Os06g0143900, Coatomer subunit beta'-1, Oryza sativa [Q5VQ78]

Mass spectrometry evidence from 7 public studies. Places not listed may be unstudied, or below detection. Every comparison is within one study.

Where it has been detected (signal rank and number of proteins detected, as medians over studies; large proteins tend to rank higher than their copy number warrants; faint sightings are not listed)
cultured cells: rank 170 of 1900 (1 study)
leaf (Oryza sativa with Magnaporthe oryzae): rank 260 of 2300 (1 study)
shoot: rank 410 of 4300 (1 study)
shoot (Oryza sativa with Rhizoctonia solani): rank 420 of 4300 (1 study)
leaf: rank 700 of 4500 (4 studies, 410 to 1200)
seedling: rank 840 of 4200 (1 study)